== Proteome of liver from young European rabbits infected with rabbit haemorrhagic disease virus 2 (1 to 300 of 1200) ==

Young European rabbits were infected with rabbit haemorrhagic disease virus type 2 (RHDV2), a calicivirus with a positive-sense RNA genome that targets the liver, and killed 24 hours later. Their livers were homogenised and stored in RNAlater, and the insoluble material was lysed, digested and analysed by label-free mass spectrometry.

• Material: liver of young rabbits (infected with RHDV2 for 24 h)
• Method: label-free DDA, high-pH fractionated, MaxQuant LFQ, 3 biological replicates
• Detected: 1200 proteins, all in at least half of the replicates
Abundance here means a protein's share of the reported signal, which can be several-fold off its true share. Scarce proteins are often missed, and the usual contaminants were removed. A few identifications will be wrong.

gene or accession	accession	protein name	abundance (%)
CPS1	A0A5F9DG29	Carbamoyl-phosphate synthase 1	12
G1TD51	G1TD51	Histone H4	9.1
G1U155	G1U155	Histone H2B	4.7
ADH1	Q03505	Alcohol dehydrogenase 1	3.8
ALDH1A1	Q8MI17	Aldehyde dehydrogenase 1A1	3
EPHX1	P04068	Epoxide hydrolase 1	2
P12337	P12337	Liver carboxylesterase 1	1.6
GAPDH	P46406	Glyceraldehyde-3-phosphate dehydrogenase	1.6
A0A5F9D173	A0A5F9D173	Glutamate dehydrogenase (NAD(P)(+))	1.6
H2AJ	A0A5F9DN85	Histone H2A	1.5
H1-4	P02252	Histone H1.4	1.3
G1T6X7	G1T6X7	Carboxylic ester hydrolase	1.1
AGXT	P31030	Alanine--glyoxylate aminotransferase	1
G1SMM6	G1SMM6	Betaine--homocysteine S-methyltransferase	1
GOT2	P12345	Aspartate aminotransferase, mitochondrial	0.99
AHCY	G1SVH0	Adenosylhomocysteinase	0.94
SELENBP1	A0A5F9D1J7	Selenium binding protein 1	0.88
SHMT1	P07511	Serine hydroxymethyltransferase, cytosolic	0.82
A0A5F9DBD2	A0A5F9DBD2	Aldedh domain-containing protein	0.8
CYP1A2	G1SYH2	Hydroperoxy icosatetraenoate dehydratase	0.8
A0A5F9D785	A0A5F9D785	UTP--glucose-1-phosphate uridylyltransferase	0.8
CAT	G1T6W7	Catalase	0.71
ALDOB	P79226	Fructose-bisphosphate aldolase B	0.7
ALDH1L1	A0A5F9D7E3	10-formyltetrahydrofolate dehydrogenase	0.7
MDH2	U3KMH9	Malate dehydrogenase	0.64
GSTM2	A0A5F9DDG6	Glutathione S-transferase	0.64
HBB1	P02057	Hemoglobin subunit beta-1/2	0.63
AGXT2	G1SNJ7	Alanine--glyoxylate aminotransferase 2	0.63
RPS8	G1TJW1	Small ribosomal subunit protein eS8	0.62
LOC127489309	A0A5F9CTH1	Aldo_ket_red domain-containing protein	0.61
CYP1A1	P05176	Cytochrome P450 1A1	0.6
CA3	G1T1V5	Carbonic anhydrase	0.54
CRYZ	G1SIW8	Crystallin zeta	0.53
HPD	A0A5F9DTE8	4-hydroxyphenylpyruvate dioxygenase	0.52
ACOX2	O02767	Peroxisomal acyl-coenzyme A oxidase 2	0.51
ACADSB	A0A5F9CPT6	Acyl-CoA dehydrogenase short/branched chain	0.48
RPL7A	G1STW0	Large ribosomal subunit protein eL8	0.47
AKR1C26	G1TRK3	Morphine-6-dehydrogenase	0.46
EEF1A1	P68105	Elongation factor 1-alpha 1	0.45
HSD17B4	G1T060	Hydroxysteroid 17-beta dehydrogenase 4	0.45
SHMT2	P14519	Serine hydroxymethyltransferase, mitochondrial	0.43
GBA3	G1SP80	Glucosylceramidase beta 3 (gene/pseudogene)	0.42
P01948	P01948	Hemoglobin subunit alpha-1/2	0.4
GSTZ1	G1TZE2	Maleylacetoacetate isomerase	0.39
MTHFD1	G1T1U7	C-1-tetrahydrofolate synthase, cytoplasmic	0.38
SULT3A1	O46640	Amine sulfotransferase	0.38
ALB	P49065	Albumin	0.37
GPD1	P08507	Glycerol-3-phosphate dehydrogenase [NAD(+)], cytoplasmic	0.37
GSTO1	G1SVP7	Glutathione-dependent dehydroascorbate reductase	0.37
RPL18	G1TFE0	Large ribosomal subunit protein eL18	0.37
ADH2-2	O46650	Alcohol dehydrogenase class-2 isozyme 2	0.37
HGD	G1SWC0	Homogentisate 1,2-dioxygenase	0.35
ALDH6A1	G1U460	Aldehyde dehydrogenase 6 family member A1	0.34
AKR1D1	Q9TV64	Aldo-keto reductase family 1 member D1	0.34
G1TN19	G1TN19	Ornithine carbamoyltransferase, mitochondrial	0.34
PGM1	P00949	Phosphoglucomutase-1	0.33
A0A5F9D9E9	A0A5F9D9E9	Citrulline--aspartate ligase	0.33
UGDH	A0A5F9D9P0	UDP-glucose 6-dehydrogenase	0.33
RPL27A	G1SNY0	Large ribosomal subunit protein uL15	0.32
LDHA	P13491	L-lactate dehydrogenase A chain	0.31
ACO1	Q01059	Cytoplasmic aconitate hydratase	0.31
A0A5F9CLC1	A0A5F9CLC1	S-adenosylmethionine synthase	0.31
HMGCS2	A0A5F9D1S8	3-hydroxy-3-methylglutaryl coenzyme A synthase	0.3
ASL	G1SWV6	Argininosuccinate lyase	0.3
ADH4	G1T3R4	Alcohol dehydrogenase class-2 isozyme 2	0.3
RPL23A	G1SE76	Large ribosomal subunit protein uL23	0.29
AOX1	A0A5F9DKC9	Aldehyde oxidase	0.29
PCK2	G1SIF2	Phosphoenolpyruvate carboxykinase (GTP)	0.28
HADH	G1T726	Hydroxyacyl-CoA dehydrogenase	0.28
RPL17	G1SCJ6	Large ribosomal subunit protein uL22	0.28
RPS3A	G1SS70	Small ribosomal subunit protein eS1	0.28
AKR7L	A0A5F9C573	Aldo-keto reductase family 7 like (gene/pseudogene)	0.27
A0A5F9D756	A0A5F9D756	Hemoglobin subunit gamma	0.26
GOT1	G1T332	Aspartate aminotransferase	0.25
HRG	Q28640	Histidine-rich glycoprotein	0.24
ALDH8A1	G1T1M5	Aldehyde dehydrogenase 8 family member A1	0.24
LOC100352246	G1T7Q5	Carboxylic ester hydrolase	0.24
ACTB	A0A5F9DKI8	Actin beta	0.23
RPL4	G1SVW5	Large ribosomal subunit protein uL4	0.22
ECHS1	G1SDD0	Enoyl-CoA hydratase, short chain 1	0.22
A0A5F9CLN2	A0A5F9CLN2	Aldedh domain-containing protein	0.22
RRBP1	A0A5F9CFY2	Ribosome binding protein 1	0.21
SORD	G1T704	Sorbitol dehydrogenase	0.21
ACAT1	G1SIJ2	Acetyl-CoA acetyltransferase 1	0.21
RPL21	G1SHQ2	Large ribosomal subunit protein eL21	0.21
SUCLG1	G1SKD9	Succinate--CoA ligase	0.21
RPL14	G1SZ12	Large ribosomal subunit protein eL14	0.2
ACAA1	G1SHI0	Acetyl-CoA acyltransferase 1	0.2
ACADS	A0A5F9C8K0	Acyl-CoA dehydrogenase short chain	0.2
EHHADH	G1T2T5	Enoyl-CoA hydratase	0.2
G1T7Z6	G1T7Z6	Phosphoglycerate kinase	0.2
TKT	G1TAH7	Transketolase	0.19
HADHA	A0A5F9CNV6	Enoyl-CoA hydratase	0.19
ACOX1	A0A5F9D8J9	Acyl-coenzyme A oxidase	0.19
GSTA5	Q08863	Glutathione S-transferase alpha I	0.19
RPS16	G1SGX4	Small ribosomal subunit protein uS9	0.18
G1SF18	G1SF18	Carboxylic ester hydrolase	0.18
HNRNPU	A0A5F9D2Q8	Heterogeneous nuclear ribonucleoprotein U	0.18
RPL27	G1TXF6	Large ribosomal subunit protein eL27	0.17
RPS4X	G1TK17	Small ribosomal subunit protein eS4	0.17
DMGDH	A0A5F9CP04	Dimethylglycine dehydrogenase	0.17
ATP5F1A	G1SKT4	ATP synthase subunit alpha	0.17
UGT2B13	P36512	UDP-glucuronosyltransferase 2B13	0.17
RPL24	G1SE28	Large ribosomal subunit protein eL24	0.16
ACSM1	G1TD31	Acyl-CoA synthetase medium chain family member 1	0.16
KANSL1L	G1SRD2	KAT8 regulatory NSL complex subunit 1 like	0.16
ADAM2	A0A5F9CRP6	Disintegrin and metalloproteinase domain-containing protein 2	0.16
PIPOX	G1T932	Sarcosine oxidase	0.15
TKFC	G1SFW1	ATP-dependent dihydroxyacetone kinase	0.15
LDHB	A0A5F9DPL1	L-lactate dehydrogenase	0.15
RPS24	A0A5F9D2E6	Small ribosomal subunit protein eS24	0.15
PRDX1	G1SQ02	Peroxiredoxin-1	0.15
PSAT1	P10658	Phosphoserine aminotransferase	0.14
PTGR1	Q28719	Prostaglandin reductase 1	0.14
ILF3	G1T6I6	Interleukin enhancer binding factor 3	0.14
A0A5F9CUG0	A0A5F9CUG0	2,4-dienoyl-CoA reductase [(3E)-enoyl-CoA-producing], mitochondrial	0.14
PYGL	A0A5F9DIA9	Alpha-1,4 glucan phosphorylase	0.14
ACO2	G1TUX2	Aconitate hydratase, mitochondrial	0.14
GNMT	Q29513	Glycine N-methyltransferase	0.14
ALDH7A1	G1SYS5	Aldehyde dehydrogenase 7 family member A1	0.13
FAH	G1SM91	Fumarylacetoacetase	0.13
G1ST96	G1ST96	60S ribosomal protein L13	0.13
LOC100341006	G1TH09	60S ribosomal protein L7a	0.13
FBP1	P00637	Fructose-1,6-bisphosphatase 1	0.13
TST	G1TIC9	Sulfurtransferase	0.13
RPS6	G1TM55	Small ribosomal subunit protein eS6	0.12
HSPA8	G1T9M9	Heat shock protein family A (Hsp70) member 8	0.12
RPS3	G1TNM3	Small ribosomal subunit protein uS3	0.12
ACADM	A0A5F9DNQ0	Medium-chain specific acyl-CoA dehydrogenase, mitochondrial	0.12
PECR	G1SRE0	Peroxisomal trans-2-enoyl-CoA reductase	0.12
LOC100337941	G1SPC7	glutathione transferase	0.12
RPL26	G1SQH0	Large ribosomal subunit protein uL24	0.11
MACROH2A1	G1SW67	Core histone macro-H2A	0.11
G1SYJ4	G1SYJ4	2-phospho-D-glycerate hydro-lyase	0.11
LOC100353185	G1T7S1	Aldo_ket_red domain-containing protein	0.11
PON3	Q9BGN0	Serum paraoxonase/lactonase 3	0.11
A0A5F9DGV4	A0A5F9DGV4	Bile acid-CoA:amino acid N-acyltransferase	0.1
CYP2E1	P08682	Cytochrome P450 2E1	0.1
HSD17B10	G1TES6	Hydroxysteroid 17-beta dehydrogenase 10	0.1
IDH1	A0A5F9CXT8	Isocitrate dehydrogenase	0.1
DHRS4	Q9GKX2	Dehydrogenase/reductase SDR family member 4	0.1
ATP5F1B	G1SQA8	ATP synthase subunit beta	0.1
ACAA2	G1TBU9	Acetyl-CoA acyltransferase 2	0.1
G1SFL7	G1SFL7	Sulfotransferase	0.1
CYP2C3	P00182	Cytochrome P450 2C3	0.099
ACSM5	G1SPY9	Acyl-CoA synthetase medium chain family member 5	0.098
RPL36	G1TTQ5	Large ribosomal subunit protein eL36	0.095
RPL5	P19949	Large ribosomal subunit protein uL18	0.095
ALAD	G1U6B2	Delta-aminolevulinic acid dehydratase	0.094
PCCB	G1TTK6	Propionyl-CoA carboxylase subunit beta	0.094
MTTP	G1T543	Microsomal triglyceride transfer protein large subunit	0.093
A0A5F9CN86	A0A5F9CN86	Polyadenylate-binding protein	0.092
LOC100348527	G1TMZ7	Cytochrome P450	0.091
G1TUE0	G1TUE0	Fumarate hydratase, mitochondrial	0.091
PAH	G1T8B6	Phe-4-monooxygenase	0.09
GUSB	G1SL41	Beta-glucuronidase	0.089
ACAT2	G1T671	Acetyl-CoA acetyltransferase 2	0.088
H2BC21	G1SSZ8	Histone H2B	0.087
RPL23	G1T6D1	Large ribosomal subunit protein uL14	0.086
ARG1	Q95KM0	Arginase-1	0.086
RPL29	G1SGR6	Large ribosomal subunit protein eL29	0.085
ZADH2	G1SUR4	Zinc binding alcohol dehydrogenase domain containing 2	0.084
TGM2	A0A5F9CHX0	Transglutaminase 2	0.082
RPL10A	G1SKZ8	Large ribosomal subunit protein uL1	0.082
RPL7	G1SV32	Large ribosomal subunit protein uL30	0.082
AADAC	G1TUU8	Arylacetamide deacetylase	0.08
H2AZ2	O62695	Histone H2A.V	0.08
A0A5F9DGC1	A0A5F9DGC1	Glutathione transferase	0.08
RPL15	G1T0C1	Large ribosomal subunit protein eL15	0.079
LAP3	G1SFP0	Cytosol aminopeptidase	0.079
RPL9	G1SWI6	Large ribosomal subunit protein uL6	0.079
PRDX6	G1T8Z0	Peroxiredoxin 6	0.078
G1SJQ8	G1SJQ8	Carboxylic ester hydrolase	0.078
ABHD14B	G1SYE0	Abhydrolase domain containing 14B	0.077
SYNCRIP	G1TJN8	Synaptotagmin binding cytoplasmic RNA interacting protein	0.077
RPS18	G1TPG3	Small ribosomal subunit protein uS13	0.076
G1SKN0	G1SKN0	Cytochrome b-c1 complex subunit 2, mitochondrial	0.076
ETFB	G1TH33	Electron transfer flavoprotein subunit beta	0.076
CA2	P00919	Carbonic anhydrase 2	0.075
RPL6	G1SKF7	Large ribosomal subunit protein eL6	0.075
RPS13	G1SP51	Small ribosomal subunit protein uS15	0.075
NIPSNAP3A	G1SU01	Nipsnap homolog 3A	0.074
ALDH4A1	G1T970	Multifunctional fusion protein	0.074
UPB1	G1SMM0	Beta-ureidopropionase 1	0.073
PCYOX1	G1T0U8	Prenylcysteine oxidase 1	0.073
A0A5F9DDY0	A0A5F9DDY0	Aminomethyltransferase folate-binding domain-containing protein	0.072
HSDL2	A0A5F9D2H9	Hydroxysteroid dehydrogenase like 2	0.072
GCDH	A0A5F9D0S9	Glutaryl-CoA dehydrogenase	0.072
LOC100345202	G1TQC4	Carbonyl reductase (NADPH)	0.072
GLUL	G1SW00	Glutamine synthetase	0.072
FMO1	P17636	Flavin-containing monooxygenase 1	0.071
SULT2A1	G1SDB0	Sulfotransferase	0.071
RPS11	G1TRM4	Small ribosomal subunit protein uS17	0.071
G1SCE7	G1SCE7	Trifunctional enzyme subunit beta, mitochondrial	0.071
G1T756	G1T756	Aldo_ket_red domain-containing protein	0.071
G1T7P3	G1T7P3	Carboxylic ester hydrolase	0.071
UROC1	G1T3R2	Imidazolonepropionate hydrolase	0.071
P02251	P02251	Histone H1.3	0.071
AKR1A1	G1SQ01	Aldo-keto reductase family 1 member A1	0.07
ECI1	G1U0Y6	Enoyl-CoA delta isomerase 1	0.07
A2M	G1SQ70	Alpha-2-macroglobulin	0.07
AADAT	G1T1G4	Aminoadipate aminotransferase	0.07
MAOB	A0A5F9CSX3	Amine oxidase	0.069
FTL	P09451	Ferritin light chain	0.068
G1SNS5	G1SNS5	Rab GDP dissociation inhibitor	0.068
AASS	G1T508	Lysine ketoglutarate reductase	0.067
H1-3	G1U7C6	H1.3 linker histone, cluster member	0.066
A0A5F9CHQ5	A0A5F9CHQ5	medium-chain acyl-CoA ligase	0.065
RPL31	G1SHG0	Large ribosomal subunit protein eL31	0.065
RPS25	G1TDB3	Small ribosomal subunit protein eS25	0.064
QPRT	G1STM6	Nicotinate-nucleotide pyrophosphorylase [carboxylating]	0.063
PGD	G1T7Z0	6-phosphogluconate dehydrogenase, decarboxylating	0.063
VCP	G1SR03	15S Mg(2+)-ATPase p97 subunit	0.062
G1TDR0	G1TDR0	Carboxylic ester hydrolase	0.061
IDH2	A0A5F9CNC6	Isocitrate dehydrogenase	0.061
G1TIW6	G1TIW6	Carbonyl reductase [NADPH] 1	0.059
DDX17	G1SMY1	RNA helicase	0.059
MDH1	G1SQG5	Malate dehydrogenase	0.059
UGT2B16	G1TA30	UDP-glucuronosyltransferase	0.058
CYP2C2	G1TXF9	unspecific monooxygenase	0.058
HAO1	G1T1H2	Hydroxyacid oxidase 1	0.057
UBA1	Q29504	Ubiquitin-like modifier-activating enzyme 1	0.057
RPL8	G1TT27	Large ribosomal subunit protein uL2	0.056
ACAD11	G1TVX2	Acyl-CoA dehydrogenase family member 11	0.056
ANXA6	A0A5F9DPU4	Annexin	0.055
ILF2	A0A5F9DBB4	Interleukin enhancer binding factor 2	0.054
ACADVL	G1TLK9	Acyl-CoA dehydrogenase very long chain	0.054
ACSS2	G1SH60	Propionate--CoA ligase	0.054
FMO3	P32417	Flavin-containing monooxygenase 3	0.054
LOC100343254	A0A5F9C6G3	Retinol dehydrogenase 16	0.054
XYLB	A0A5F9C2T5	Xylulose kinase	0.052
DHDH	Q9TV70	Trans-1,2-dihydrobenzene-1,2-diol dehydrogenase	0.051
PES1	A0A5F9DE09	Pescadillo homolog	0.051
HSPA5	G1U7L4	78 kDa glucose-regulated protein	0.051
SND1	G1SFS8	Staphylococcal nuclease domain-containing protein	0.051
G1SN05	G1SN05	RNA helicase	0.05
LTF	G1TFW8	Lactotransferrin	0.05
G1TIG2	G1TIG2	NADP-dependent oxidoreductase domain-containing protein	0.049
DPYSL2	G1U974	Dihydropyrimidinase-related protein 2	0.048
CYP4A7	P14581	Cytochrome P450 4A7	0.048
RPL22	G1TSG1	Large ribosomal subunit protein eL22	0.048
GLYCTK	G1STY0	Glycerate kinase	0.048
CYP2A11	Q05556	Cytochrome P450 2A11	0.047
EEF1G	P29694	Elongation factor 1-gamma	0.046
CYB5A	P00169	Cytochrome b5	0.046
ABAT	A0A5F9DUI9	(S)-3-amino-2-methylpropionate transaminase	0.045
ACSL5	G1U743	Acyl-CoA synthetase long chain family member 5	0.044
CMBL	G1SQA1	Carboxymethylenebutenolidase homolog	0.044
CRYL1	P14755	Lambda-crystallin	0.044
RPL32	G1TUN8	Large ribosomal subunit protein eL32	0.044
SPR	G1SE67	Sepiapterin reductase	0.043
RGN	Q9TTJ6	Regucalcin	0.043
HAAO	A0A5F9DDX0	3-hydroxyanthranilate 3,4-dioxygenase	0.043
ALDH5A1	G1SIY9	Succinate-semialdehyde dehydrogenase	0.043
CAP1	G1T432	Adenylyl cyclase-associated protein	0.042
UGT1-4	A0A5F9DIZ4	UDP-glucuronosyltransferase	0.042
UGT2B14	P36513	UDP-glucuronosyltransferase 2B14	0.042
G1SS91	G1SS91	C4a anaphylatoxin	0.042
FMO5	Q04799	Flavin-containing monooxygenase 5	0.042
CCT8	G1SHZ8	CCT-theta	0.041
RPL13A	G1TVS8	Large ribosomal subunit protein uL13	0.041
KYAT3	A0A5F9DS44	Cysteine-S-conjugate beta-lyase 2	0.041
AGL	P35574	Glycogen debranching enzyme	0.041
RPL37A	G1SY53	Large ribosomal subunit protein eL43	0.041
GLYAT	A0A5F9DT28	Glycine N-acyltransferase	0.041
LOC100357474	G1TMC5	Carboxylic ester hydrolase	0.04
G1TKE8	G1TKE8	PKS_ER domain-containing protein	0.04
RPL18A	G1TTY7	Large ribosomal subunit protein eL20	0.04
GATM	G1T784	Glycine amidinotransferase, mitochondrial	0.04
HSD17B13	G1SSL9	Hydroxysteroid 17-beta dehydrogenase 13	0.039
TF	P19134	Serotransferrin	0.039
RPLP0	G1SPK4	Large ribosomal subunit protein uL10	0.039
A0A5F9D345	A0A5F9D345	Non-POU domain-containing octamer-binding protein	0.039
ALDH3A2	A0A5F9CPG0	Aldehyde dehydrogenase 3 family member A2	0.039
ATP5PO	A0A5F9C153	ATP synthase peripheral stalk subunit OSCP	0.038
BDH1	G1SZ23	3-hydroxybutyrate dehydrogenase 1	0.038
BLMH	P13019	Bleomycin hydrolase	0.038
SCP2	O62742	Sterol carrier protein 2	0.038
MYH9	G1SL68	Myosin heavy chain 9	0.037
HSD17B11	A0A5F9CU85	Hydroxysteroid 17-beta dehydrogenase 11	0.037
GBE1	A0A5F9DBQ3	1,4-alpha-glucan branching enzyme	0.037
FTH1	P25915	Ferritin heavy chain	0.037
HSD11B1	Q7M3I4	11-beta-hydroxysteroid dehydrogenase 1	0.037
PCCA	A0A5F9CEF1	Propionyl-CoA carboxylase subunit alpha	0.037
RACK1	G1SJB4	Small ribosomal subunit protein RACK1	0.037
SLC27A2	G1TCG5	Solute carrier family 27 member 2	0.037
FLNB	A0A5F9DDV7	Filamin-B	0.037
KYNU	G1SQI7	Kynureninase	0.036
PNP	G1SN21	Purine nucleoside phosphorylase	0.036
G1U9P0	G1U9P0	Peroxisomal 2,4-dienoyl-CoA reductase [(3E)-enoyl-CoA-producing]	0.036
MGST1	A0A5F9CAA7	Microsomal glutathione S-transferase 1	0.035
GSS	G1SH63	Glutathione synthetase	0.035
AMDHD1	G1SP40	Amidohydrolase domain-containing protein 1	0.035
CCT4	G1U9U0	T-complex protein 1 subunit delta	0.035
NNT	A0A5F9DRX2	Proton-translocating NAD(P)(+) transhydrogenase	0.035
IQGAP2	A0A5F9DU56	IQ motif containing GTPase activating protein 2	0.034
SDSL	G1T347	L-serine ammonia-lyase	0.034
SLC27A5	G1U7D9	Solute carrier family 27 member 5	0.034
G1T782	G1T782	Pyr_redox_2 domain-containing protein	0.033
RPL3	G1TL06	Large ribosomal subunit protein uL3	0.033

Abundant hepatocyte enzymes dominate, such as carbamoyl-phosphate synthase 1, alcohol dehydrogenase, aldehyde dehydrogenase 1A1 and betaine–homocysteine methyltransferase. Histones are prominent, probably because nucleus-rich pelleted material was analysed. Haemoglobin and albumin reflect blood within the tissue.